== Caenorhabditis elegans CELE_F53F1.2 NADP-dependent oxidoreductase domain-containing protein ==

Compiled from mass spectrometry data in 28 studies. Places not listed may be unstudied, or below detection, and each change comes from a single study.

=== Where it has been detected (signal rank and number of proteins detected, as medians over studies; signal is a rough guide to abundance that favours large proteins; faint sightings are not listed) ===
whole animal — no. 690 of 4700 (4 studies, 190 to 1600)
whole organism — no. 720 of 4100 (6 studies, 340 to 1200)
embryo — no. 570 of 1900 (1 study)
whole worm — no. 510 of 1400 (1 study)
larva — no. 850 of 3300 (1 study)
whole body — no. 1000 of 4700 (7 studies, 240 to 1300)
dauer larva — no. 900 of 3100 (1 study)
gonad — no. 840 of 2500 (1 study)
adult worm — no. 1100 of 2100 (1 study)
young adult — no. 1800 of 5200 (2 studies)
L4 larva — no. 1000 of 1700 (1 study)
intestine — no. 1500 of 2200 (1 study)

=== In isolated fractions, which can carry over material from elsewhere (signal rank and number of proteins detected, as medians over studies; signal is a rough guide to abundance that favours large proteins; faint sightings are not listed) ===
whole-animal lysate, insoluble fraction — no. 230 of 2700 (1 study)
whole-animal lysate, soluble fraction — no. 490 of 4000 (1 study)
whole animal, insoluble fraction — no. 590 of 3900 (1 study)

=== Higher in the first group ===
adult day 5 vs adult day 1 [single whole adult Caenorhabditis elegans worms]: 2.6× (n=11)

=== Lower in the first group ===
adult day 10 vs adult day 5 [single whole adult Caenorhabditis elegans worms]: 1.8× (n=10)
UV-B (60 mJ/cm2, 6 h) vs mock treatment [whole L1 larvae of Caenorhabditis elegans (wild type N2)]: 1.5× (n=5)
ufd-3 mutant vs wild type [whole Caenorhabditis elegans worms]: 1.5× (n=3)
added Sip1 vs no added chaperone [soluble fraction of lysate from non-synchronized hsp-17 deletion Caenorhabditis elegans heated at 37 °C]: 1.6× (n=4)
day 5 vs day 1 of adulthood, wild type [whole adult C. elegans worms]: 1.6× (n=4)
Pseudomonas aeruginosa PA14 infection vs E. coli OP50 in npr-8 mutant worms [whole adult Caenorhabditis elegans npr-8 mutant worms]: 2.9× (n=5)

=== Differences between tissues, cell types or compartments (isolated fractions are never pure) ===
gonad vs intestine, single-worm tissue [Caenorhabditis elegans]: 4.8× higher (n=6)